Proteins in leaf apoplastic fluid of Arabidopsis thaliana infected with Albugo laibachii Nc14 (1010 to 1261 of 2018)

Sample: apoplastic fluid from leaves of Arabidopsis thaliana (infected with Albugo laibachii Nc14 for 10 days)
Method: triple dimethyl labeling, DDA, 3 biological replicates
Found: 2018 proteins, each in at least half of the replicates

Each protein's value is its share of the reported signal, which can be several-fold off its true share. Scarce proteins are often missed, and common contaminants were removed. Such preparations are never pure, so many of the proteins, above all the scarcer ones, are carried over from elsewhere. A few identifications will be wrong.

Id,Protein name,Matched species,Amount (ppm),Found in,Known location
UMK3,UMP-CMP kinase 3,Arabidopsis thaliana,38,3/3,cytoplasm and nucleus
At2g30930,Expressed protein,Arabidopsis thaliana,38,3/3,
PSP,"Phosphoserine phosphatase, chloroplastic",Arabidopsis thaliana,38,3/3,plastid and chloroplast
At3g02770,Putative 4-hydroxy-4-methyl-2-oxoglutarate aldolase 1,Arabidopsis thaliana,38,3/3,
FUM2,Fumarate hydratase 2,Arabidopsis thaliana,38,3/3,cytoplasm and cytosol
DHQS,"3-dehydroquinate synthase, chloroplastic",Arabidopsis thaliana,38,3/3,plastid and chloroplast
GRXC4,Glutaredoxin-C4,Arabidopsis thaliana,38,3/3,cytoplasm
PSRP2,Small ribosomal subunit protein cS22,Arabidopsis thaliana,38,3/3,plastid and chloroplast
At2g35410,Putative chloroplast RNA binding protein,Arabidopsis thaliana,38,3/3,
RPL13,Large ribosomal subunit protein uL13c,Arabidopsis thaliana,38,3/3,plastid and chloroplast
PAP17,Purple acid phosphatase 17,Arabidopsis thaliana,38,3/3,secreted
PDH-E1 ALPHA,"Pyruvate dehydrogenase E1 component subunit alpha-3, chloroplastic",Arabidopsis thaliana,37,3/3,plastid and chloroplast
PAP1,Probable inactive purple acid phosphatase 1,Arabidopsis thaliana,37,3/3,secreted
RPS20A,Small ribosomal subunit protein uS10z/uS10x,Arabidopsis thaliana,37,3/3,
CCI41560.1,unnamed protein product,Albugo laibachii,37,3/3,
PLC2,Phosphoinositide phospholipase C 2,Arabidopsis thaliana,37,3/3,cell membrane
RPS3AA,Small ribosomal subunit protein eS1z,Arabidopsis thaliana,37,3/3,cytoplasm
CARB,"Carbamoyl phosphate synthase arginine-specific large chain, chloroplastic",Arabidopsis thaliana,36,3/3,plastid and chloroplast
PNP1,"Polyribonucleotide nucleotidyltransferase 1, chloroplastic",Arabidopsis thaliana,36,3/3,plastid and chloroplast
CPA,N-carbamoylputrescine amidase,Arabidopsis thaliana,36,3/3,
RPL14B,Large ribosomal subunit protein eL14y,Arabidopsis thaliana,36,3/3,
TRE1,Trehalase,Arabidopsis thaliana,36,3/3,cell membrane and cytoplasm
AXS2,UDP-D-apiose/UDP-D-xylose synthase 2,Arabidopsis thaliana,36,3/3,cytoplasm
VAMP721/VAMP722,Vesicle-associated membrane protein 721,Arabidopsis thaliana,36,3/3,cell membrane and early endosome membrane
At1g70570,Anthranilate phosphoribosyltransferase,Arabidopsis thaliana,36,3/3,
SRF6,Protein STRUBBELIG-RECEPTOR FAMILY 6,Arabidopsis thaliana,36,3/3,membrane
At5g13200,GEM-like protein 5,Arabidopsis thaliana,35,3/3,
CCI42363.1,unnamed protein product,Albugo laibachii,35,2/3,
SBT2.2,Subtilisin-like protease SBT2.2,Arabidopsis thaliana,35,3/3,secreted
PAP4,Purple acid phosphatase 4,Arabidopsis thaliana,35,3/3,secreted
GRF4,14-3-3-like protein GF14 phi,Arabidopsis thaliana,35,3/3,nucleus and cytoplasm
VHA-D,V-type proton ATPase subunit D,Arabidopsis thaliana,35,3/3,vacuole
SCPL26,Serine carboxypeptidase-like 26,Arabidopsis thaliana,35,3/3,secreted
DAPB1,"4-hydroxy-tetrahydrodipicolinate reductase 1, chloroplastic",Arabidopsis thaliana,35,3/3,plastid and chloroplast
CAC2,"Biotin carboxylase, chloroplastic",Arabidopsis thaliana,35,3/3,plastid and chloroplast
CCI40532.1,unnamed protein product,Albugo laibachii,35,3/3,
T22A6.260,Rhamnogalacturonan endolyase,Arabidopsis thaliana,34,3/3,
CCI49130.1,unnamed protein product,Albugo laibachii,34,3/3,
TGG2,Myrosinase 2,Arabidopsis thaliana,34,3/3,
CCH,Copper transport protein CCH,Arabidopsis thaliana,34,3/3,
UBP12,Ubiquitin C-terminal hydrolase 12,Arabidopsis thaliana,34,3/3,
CCI45512.1,unnamed protein product,Albugo laibachii,34,3/3,
RD19A,Cysteine protease RD19A,Arabidopsis thaliana,34,3/3,lytic vacuole and nucleus
OASC,"Cysteine synthase, mitochondrial",Arabidopsis thaliana,33,3/3,mitochondrion
AGP31,Non-classical arabinogalactan protein 31,Arabidopsis thaliana,33,3/3,secreted and cell wall
COBL5,COBRA-like protein 5,Arabidopsis thaliana,33,3/3,
FER,Receptor-like protein kinase FERONIA,Arabidopsis thaliana,33,3/3,cell membrane
TBL15,Protein trichome birefringence-like 15,Arabidopsis thaliana,33,3/3,membrane
HSP70-15/HSP70-14,Heat shock 70 kDa protein 15,Arabidopsis thaliana,33,3/3,cytoplasm and nucleus
OSCA3.1,Hyperosmolality-gated Ca2+ permeable channel 3.1,Arabidopsis thaliana,33,3/3,membrane
At1g29040,50S ribosomal protein L34,Arabidopsis thaliana,33,3/3,
RBP45A,Polyadenylate-binding protein RBP45A,Arabidopsis thaliana,33,3/3,nucleus
CCA23799,,Albugo laibachii,32,2/3,
CCI41873.1,unnamed protein product,Albugo laibachii,32,3/3,
CCI39708.1,unnamed protein product,Albugo laibachii,32,3/3,
At5g14590,"Isocitrate dehydrogenase [NADP], chloroplastic/mitochondrial",Arabidopsis thaliana,32,3/3,plastid and chloroplast
LYM1,LysM domain-containing GPI-anchored protein 1,Arabidopsis thaliana,32,3/3,cell membrane and secreted
ACLB-2,ATP-citrate synthase beta chain protein 2,Arabidopsis thaliana,32,3/3,cytoplasm and cytosol
UGT74D1,UDP-glycosyltransferase 74D1,Arabidopsis thaliana,31,3/3,
THFS,Formate--tetrahydrofolate ligase,Arabidopsis thaliana,31,2/3,
GRF8,14-3-3-like protein G-BOX factor 14 kappa,Arabidopsis thaliana,31,3/3,nucleus and cytoplasm
At1g25570,Di-glucose binding protein with Leucine-rich repeat domain-containing protein,Arabidopsis thaliana,31,3/3,
NLP2,"Deaminated glutathione amidase, chloroplastic/cytosolic",Arabidopsis thaliana,31,3/3,plastid and chloroplast
SQD1,"UDP-sulfoquinovose synthase, chloroplastic",Arabidopsis thaliana,31,3/3,plastid and chloroplast
At2g40290,Eukaryotic translation initiation factor 2 subunit alpha homolog,Arabidopsis thaliana,31,3/3,
CCI46529.1,unnamed protein product,Albugo laibachii,31,3/3,
ASN2,Asparagine synthetase [glutamine-hydrolyzing] 2,Arabidopsis thaliana,31,3/3,
CCI42518.1,unnamed protein product,Albugo laibachii,31,3/3,
EXPA10,Expansin-A10,Arabidopsis thaliana,31,3/3,secreted and cell wall
At5g56590,"Glucan endo-1,3-beta-glucosidase 13",Arabidopsis thaliana,31,3/3,secreted and cell wall
At3g53180,Nodulin/glutamine synthase-like protein,Arabidopsis thaliana,30,3/3,
CCI40505.1,unnamed protein product,Albugo laibachii,30,3/3,
CCI48921.1,unnamed protein product,Albugo laibachii,30,2/3,
AlNc14C194G8527,conserved,Albugo laibachii,30,2/3,
PLAT2,PLAT domain-containing protein 2,Arabidopsis thaliana,30,2/3,endoplasmic reticulum
At1g33811,GDSL esterase/lipase At1g33811,Arabidopsis thaliana,30,3/3,secreted
CXE5,Probable carboxylesterase 5,Arabidopsis thaliana,30,3/3,
PYD3,Beta-ureidopropionase,Arabidopsis thaliana,30,3/3,cytoplasm
MBP1,Myrosinase-binding protein 1,Arabidopsis thaliana,30,3/3,
RPL3A,Large ribosomal subunit protein uL3c,Arabidopsis thaliana,29,3/3,plastid and chloroplast
FKBP62,Peptidyl-prolyl cis-trans isomerase FKBP62,Arabidopsis thaliana,29,3/3,cytoplasm and nucleus
F22O6_120,At3g52500,Arabidopsis thaliana,29,3/3,
CCI39323.1,unnamed protein product,Albugo laibachii,29,2/3,
KAB1,Probable voltage-gated potassium channel subunit beta,Arabidopsis thaliana,29,3/3,
RPS8A,Small ribosomal subunit protein eS8z,Arabidopsis thaliana,29,3/3,
XCP1,Cysteine protease XCP1,Arabidopsis thaliana,29,3/3,vacuole and cell membrane
CCI50282.1,unnamed protein product,Albugo laibachii,29,3/3,
At4g22670,FAM10 family protein At4g22670,Arabidopsis thaliana,29,3/3,
CCI39954.1,unnamed protein product,Albugo laibachii,28,3/3,
NAP1;2,Nucleosome assembly protein 1;2,Arabidopsis thaliana,28,3/3,nucleus and cytoplasm
ADK2,Adenosine kinase 2,Arabidopsis thaliana,28,2/3,cytoplasm
F13E7.32,Eukaryotic aspartyl protease family protein,Arabidopsis thaliana,28,3/3,
SDH,Sorbitol dehydrogenase,Arabidopsis thaliana,28,3/3,mitochondrion and cell membrane
PER49,Peroxidase 49,Arabidopsis thaliana,28,3/3,secreted
AlNc14C234G9353,conserved,Albugo laibachii,28,2/3,
PBD1,Proteasome subunit beta type-2-A,Arabidopsis thaliana,28,3/3,cytoplasm and nucleus
F9D16.290,Pectin lyase-like superfamily protein,Arabidopsis thaliana,28,3/3,
At2g05790,"Glucan endo-1,3-beta-D-glucosidase",Arabidopsis thaliana,27,3/3,
VHA-a3/VHA-a2,V-type proton ATPase subunit a3,Arabidopsis thaliana,27,3/3,vacuole
RPL7B,Large ribosomal subunit protein uL30y,Arabidopsis thaliana,27,3/3,
SBT3.3,Subtilisin-like protease SBT3.3,Arabidopsis thaliana,27,3/3,secreted and extracellular space
CCaP2,Cytosolic calcium-binding protein 2,Arabidopsis thaliana,27,2/3,cytoplasm and cytosol
CCI43536.1,unnamed protein product,Albugo laibachii,27,3/3,
CRT3,Calreticulin-3,Arabidopsis thaliana,27,3/3,endoplasmic reticulum
At2g40660,"Nucleic acid-binding, OB-fold-like protein",Arabidopsis thaliana,27,3/3,
At1g79260,Peroxynitrite isomerase Rv2717c,Arabidopsis thaliana,27,3/3,cytoplasm
RPS9B,Small ribosomal subunit protein uS4z,Arabidopsis thaliana,27,3/3,
PIP2-6,Probable aquaporin PIP2-6,Arabidopsis thaliana,27,3/3,cell membrane
CKX4,Cytokinin dehydrogenase 4,Arabidopsis thaliana,26,3/3,secreted and extracellular space
RPN11,26S proteasome non-ATPase regulatory subunit 14 homolog,Arabidopsis thaliana,26,3/3,
CCI45231.1,unnamed protein product,Albugo laibachii,26,3/3,
T26J12.3,At1g23205,Arabidopsis thaliana,26,3/3,
MORF9,"Multiple organellar RNA editing factor 9, chloroplastic",Arabidopsis thaliana,26,3/3,plastid and chloroplast
PIP1.4,Probable aquaporin PIP1-4,Arabidopsis thaliana,26,3/3,cell membrane
VDAC3,Mitochondrial outer membrane protein porin 3,Arabidopsis thaliana,26,3/3,cell membrane and mitochondrion
RD21B,Probable cysteine protease RD21B,Arabidopsis thaliana,26,3/3,
ATPC1,"ATP synthase gamma chain 1, chloroplastic",Arabidopsis thaliana,26,3/3,plastid and chloroplast
GSH2,"Glutathione synthetase, chloroplastic",Arabidopsis thaliana,26,3/3,plastid and chloroplast
FER1,"Ferritin-1, chloroplastic",Arabidopsis thaliana,26,3/3,plastid and chloroplast
PGD3,"6-phosphogluconate dehydrogenase, decarboxylating 3, chloroplastic",Arabidopsis thaliana,26,3/3,plastid and chloroplast
PER67,Peroxidase 67,Arabidopsis thaliana,25,2/3,secreted
BAM2,"Beta-amylase 2, chloroplastic",Arabidopsis thaliana,25,3/3,plastid and chloroplast
At2g39300,CAP-gly domain linker,Arabidopsis thaliana,25,2/3,
RPL32A,Large ribosomal subunit protein eL32z,Arabidopsis thaliana,25,3/3,
F7A7_170,Light-inducible protein ATLS1,Arabidopsis thaliana,25,3/3,
PAB8,Polyadenylate-binding protein 8,Arabidopsis thaliana,25,3/3,cytoplasm and nucleus
DEGP2,"Protease Do-like 2, chloroplastic",Arabidopsis thaliana,25,3/3,plastid and chloroplast
PRS4,Ribose-phosphate pyrophosphokinase 4,Arabidopsis thaliana,25,3/3,
RPL4,Large ribosomal subunit protein uL4c,Arabidopsis thaliana,25,3/3,plastid and chloroplast
GDI1,Rho GDP-dissociation inhibitor 1,Arabidopsis thaliana,25,3/3,cytoplasm
CBP1,At2g28790,Arabidopsis thaliana,25,3/3,
CCI39710.1,unnamed protein product,Albugo laibachii,25,3/3,
CCI42112.1,unnamed protein product,Albugo laibachii,25,3/3,
At5g10920,"Argininosuccinate lyase, chloroplastic",Arabidopsis thaliana,25,3/3,plastid and chloroplast
At5g47330,Alpha/beta-Hydrolases superfamily protein,Arabidopsis thaliana,24,3/3,
GRF5,14-3-3-like protein GF14 upsilon,Arabidopsis thaliana,24,3/3,cytoplasm and nucleus
RPL8A,Large ribosomal subunit protein uL2z,Arabidopsis thaliana,24,3/3,cytoplasm
HPCA1,Leucine-rich repeat receptor protein kinase HPCA1,Arabidopsis thaliana,24,3/3,cell membrane
BCAT5,"Branched-chain-amino-acid aminotransferase 5, chloroplastic",Arabidopsis thaliana,24,3/3,plastid and chloroplast
At5g59670,Receptor-like protein kinase At5g59670,Arabidopsis thaliana,24,3/3,cell membrane
F24G24.80,AT4g10280/F24G24_80,Arabidopsis thaliana,24,3/3,
CCI42569.1,unnamed protein product,Albugo laibachii,24,3/3,
CCI39986.1,unnamed protein product,Albugo laibachii,24,3/3,
GLN1-1,Glutamine synthetase cytosolic isozyme 1-1,Arabidopsis thaliana,24,3/3,cytoplasm
PER32,Peroxidase 32,Arabidopsis thaliana,24,3/3,secreted and vacuole
CCI10032.1,unnamed protein product,Albugo laibachii,24,3/3,
T16L4.100,S-adenosyl-L-methionine-dependent methyltransferases superfamily protein,Arabidopsis thaliana,24,3/3,
GGH3,Probable gamma-glutamyl hydrolase 3,Arabidopsis thaliana,24,3/3,vacuole and secreted
At1g07040,"2-oxoadipate dioxygenase/decarboxylase, chloroplastic",Arabidopsis thaliana,24,3/3,plastid and chloroplast
RPS3C,Small ribosomal subunit protein uS3x,Arabidopsis thaliana,24,3/3,
HPR2,Glyoxylate/hydroxypyruvate reductase A HPR2,Arabidopsis thaliana,23,3/3,cytoplasm
RPL11,Large ribosomal subunit protein uL11c,Arabidopsis thaliana,23,3/3,plastid and chloroplast
ADH2,Alcohol dehydrogenase class-3,Arabidopsis thaliana,23,3/3,cytoplasm
ACR12,ACT domain-containing protein ACR12,Arabidopsis thaliana,23,3/3,plastid and chloroplast
At2g33590,NAD(P)-binding Rossmann-fold superfamily protein,Arabidopsis thaliana,23,3/3,
At3g23760,Transferring glycosyl group transferase,Arabidopsis thaliana,23,3/3,
psbA,Photosystem II protein D1,Arabidopsis thaliana,23,3/3,plastid and chloroplast
RGP1,UDP-arabinopyranose mutase 1,Arabidopsis thaliana,23,3/3,cytoplasm and cytosol
AlNc14C64G4563,NADH dehydr,Albugo laibachii,23,2/3,
At1g78860,EP1-like glycoprotein 4,Arabidopsis thaliana,23,3/3,secreted and cell wall
At3g04780,PITH domain-containing protein At3g04780,Arabidopsis thaliana,23,3/3,
RPS19C,Small ribosomal subunit protein eS19x,Arabidopsis thaliana,23,3/3,
PDLP3,Plasmodesmata-located protein 3,Arabidopsis thaliana,23,3/3,cell membrane and cell junction
psaB,Photosystem I P700 chlorophyll a apoprotein A2,Arabidopsis thaliana,23,3/3,plastid and chloroplast
F24K9.7,Eukaryotic translation initiation factor 3 subunit G,Arabidopsis thaliana,23,3/3,
At1g17030,Uncharacterized protein At1g17030/F20D23_27,Arabidopsis thaliana,23,3/3,
PER58,Peroxidase 58,Arabidopsis thaliana,23,3/3,secreted
PPOX1,"Pyridoxine/pyridoxamine 5'-phosphate oxidase 1, chloroplastic",Arabidopsis thaliana,23,3/3,plastid and chloroplast
At5g55050,GDSL esterase/lipase At5g55050,Arabidopsis thaliana,23,2/3,secreted
CGS1,"Cystathionine gamma-synthase 1, chloroplastic",Arabidopsis thaliana,23,3/3,plastid and chloroplast
CCI10375.1,unnamed protein product,Albugo laibachii,22,3/3,
LEA26,At2g44060,Arabidopsis thaliana,22,3/3,
RABH1B,Ras-related protein RABH1b,Arabidopsis thaliana,22,3/3,Golgi and cytoplasm
At1g07700,"Thioredoxin-like 4, chloroplastic",Arabidopsis thaliana,22,3/3,plastid and chloroplast
SCPL31,Serine carboxypeptidase-like 31,Arabidopsis thaliana,22,3/3,secreted
PME25,Probable pectinesterase/pectinesterase inhibitor 25,Arabidopsis thaliana,22,3/3,secreted and cell wall
GGT3,Glutathione hydrolase 3,Arabidopsis thaliana,22,3/3,vacuole
MSRB2,"Peptide methionine sulfoxide reductase B2, chloroplastic",Arabidopsis thaliana,22,3/3,plastid and chloroplast
T22I11.11,Secondary thiamine-phosphate synthase enzyme,Arabidopsis thaliana,22,3/3,
CLB,Calcium-dependent lipid-binding protein,Arabidopsis thaliana,22,3/3,nucleus
At5g43830,Aluminum induced protein with YGL and LRDR motifs,Arabidopsis thaliana,22,2/3,
HSP70-17,Heat shock 70 kDa protein 17,Arabidopsis thaliana,21,3/3,endoplasmic reticulum
CCI11496.1,unnamed protein product,Albugo laibachii,21,3/3,
TSN2,Ribonuclease TUDOR 2,Arabidopsis thaliana,21,3/3,cytoplasm and perinuclear region
AlNc14C43G3593,hypothetica,Albugo laibachii,21,2/3,
GAD4/GAD3,Glutamate decarboxylase 4,Arabidopsis thaliana,21,3/3,
HISN6B/HISN6A,"Histidinol-phosphate aminotransferase 2, chloroplastic",Arabidopsis thaliana,21,2/3,plastid and chloroplast
At1g60710/At1g60730,Probable aldo-keto reductase 4,Arabidopsis thaliana,21,3/3,
BGLU8,Beta-glucosidase 8,Arabidopsis thaliana,21,3/3,
VHA-B2,V-type proton ATPase subunit B2,Arabidopsis thaliana,21,3/3,vacuole
SAL1,"3'(2'),5'-bisphosphate nucleotidase 1",Arabidopsis thaliana,21,2/3,
At2g19780,Leucine-rich repeat (LRR) family protein,Arabidopsis thaliana,21,3/3,
At5g42720,"Glucan endo-1,3-beta-D-glucosidase",Arabidopsis thaliana,21,3/3,
At1g36280,Adenylosuccinate lyase,Arabidopsis thaliana,21,3/3,
RPL21E/RPL21A,Large ribosomal subunit protein eL21x/eL21w,Arabidopsis thaliana,21,3/3,
AlNc14C317G10542,CUGBP and,Albugo laibachii,21,2/3,
RPS18A,Small ribosomal subunit protein uS13z/uS13y/uS13x,Arabidopsis thaliana,21,3/3,cytoplasm
RPL27C/RPL27B,Large ribosomal subunit protein eL27x,Arabidopsis thaliana,21,3/3,
CCI49928.1,unnamed protein product,Albugo laibachii,21,2/3,
CAR7,Protein C2-DOMAIN ABA-RELATED 7,Arabidopsis thaliana,21,3/3,cell membrane and nucleus
NLP3,"Omega-amidase, chloroplastic",Arabidopsis thaliana,21,3/3,plastid and chloroplast
TED4,AT3g18280/MIE15_7,Arabidopsis thaliana,21,3/3,
ALY2,THO complex subunit 4B,Arabidopsis thaliana,21,3/3,nucleus and nucleoplasm
At1g44820,At1g44820,Arabidopsis thaliana,20,3/3,
WCRKC1,"Thioredoxin-like 3-1, chloroplastic",Arabidopsis thaliana,20,3/3,plastid and chloroplast
CPN60B2,"Chaperonin 60 subunit beta 2, chloroplastic",Arabidopsis thaliana,20,3/3,plastid and chloroplast
psbD,Photosystem II D2 protein,Arabidopsis thaliana,20,3/3,plastid and chloroplast
CYS6,Cysteine proteinase inhibitor 6,Arabidopsis thaliana,20,3/3,secreted
PRP19A,Pre-mRNA-processing factor 19 homolog 1,Arabidopsis thaliana,20,3/3,nucleus
At3g19000,2-oxoglutarate (2OG) and Fe(II)-dependent oxygenase superfamily protein,Arabidopsis thaliana,20,3/3,
PIP1-1,Aquaporin PIP1-1,Arabidopsis thaliana,20,3/3,cell membrane
psaA,Photosystem I P700 chlorophyll a apoprotein A1,Arabidopsis thaliana,20,2/3,plastid and chloroplast
GLPK,Glycerol kinase,Arabidopsis thaliana,20,2/3,cytoplasm and cytosol
PGLP2,Phosphoglycolate phosphatase 2,Arabidopsis thaliana,20,3/3,
CCI10254.1,unnamed protein product,Albugo laibachii,20,3/3,
PMDH1,"Malate dehydrogenase 1, peroxisomal",Arabidopsis thaliana,20,3/3,peroxisome
OEP6,At3g63160,Arabidopsis thaliana,20,3/3,
RPS11A,Small ribosomal subunit protein uS17z,Arabidopsis thaliana,20,3/3,cytoplasm
PME41,Probable pectinesterase/pectinesterase inhibitor 41,Arabidopsis thaliana,20,3/3,secreted and cell wall
At3g51330,Eukaryotic aspartyl protease family protein,Arabidopsis thaliana,20,3/3,
CPN10-2,"10 kDa chaperonin 2, chloroplastic",Arabidopsis thaliana,20,2/3,plastid and chloroplast
SKS2,Monocopper oxidase-like protein SKS2,Arabidopsis thaliana,19,3/3,cell membrane
ATS1,"Glycerol-3-phosphate acyltransferase, chloroplastic",Arabidopsis thaliana,19,3/3,plastid and chloroplast
At5g64250,2-nitropropane dioxygenase-like protein,Arabidopsis thaliana,19,3/3,
At4g29490,Metallopeptidase M24 family protein,Arabidopsis thaliana,19,3/3,
LACS4,Long chain acyl-CoA synthetase 4,Arabidopsis thaliana,19,3/3,
FAP3,"Fatty-acid-binding protein 3, chloroplastic",Arabidopsis thaliana,19,3/3,plastid and chloroplast
At5g22580,Stress-response A/B barrel domain-containing protein At5g22580,Arabidopsis thaliana,19,3/3,
PATL3,Patellin-3,Arabidopsis thaliana,19,3/3,membrane and cytoplasm
POP2,"Gamma-aminobutyrate transaminase POP2, mitochondrial",Arabidopsis thaliana,19,3/3,mitochondrion
BCA4,Beta carbonic anhydrase 4,Arabidopsis thaliana,19,3/3,cell membrane
CCA26674,,Albugo laibachii,19,2/3,
At1g21440,At1g21440,Arabidopsis thaliana,19,3/3,
At5g52970,"Thylakoid lumenal 15.0 kDa protein 2, chloroplastic",Arabidopsis thaliana,19,3/3,plastid and chloroplast
RPS16A,Small ribosomal subunit protein uS9z,Arabidopsis thaliana,19,3/3,
CCI40931.1,unnamed protein product,Albugo laibachii,19,2/3,
MNS2,"Mannosyl-oligosaccharide 1,2-alpha-mannosidase MNS2",Arabidopsis thaliana,19,3/3,Golgi
CCI48813.1,unnamed protein product,Albugo laibachii,19,3/3,
CCI43057.1,unnamed protein product,Albugo laibachii,19,3/3,
GULLO3,L-gulonolactone oxidase 3,Arabidopsis thaliana,19,3/3,vacuole
MYH19.180,At5g40020,Arabidopsis thaliana,19,3/3,
XTH18/XTH17,Probable xyloglucan endotransglucosylase/hydrolase protein 18,Arabidopsis thaliana,19,3/3,secreted and cell wall
ENODL13,Early nodulin-like protein 13,Arabidopsis thaliana,19,3/3,cell membrane
CERK1,Chitin elicitor receptor kinase 1,Arabidopsis thaliana,19,2/3,cell membrane
RPS5A/RPS5B,Small ribosomal subunit protein uS7z,Arabidopsis thaliana,18,3/3,
CCI49313.1,unnamed protein product,Albugo laibachii,18,2/3,
LHCB4.1,"Chlorophyll a-b binding protein CP29.1, chloroplastic",Arabidopsis thaliana,18,2/3,plastid and chloroplast
PPD3,"PsbP domain-containing protein 3, chloroplastic",Arabidopsis thaliana,18,3/3,plastid and chloroplast
CCI44686.1,unnamed protein product,Albugo laibachii,18,3/3,
TS1,"Threonine synthase 1, chloroplastic",Arabidopsis thaliana,18,3/3,plastid and chloroplast
VHA-F,V-type proton ATPase subunit F,Arabidopsis thaliana,18,3/3,vacuole
UEV1C,Ubiquitin-conjugating enzyme E2 variant 1C,Arabidopsis thaliana,18,3/3,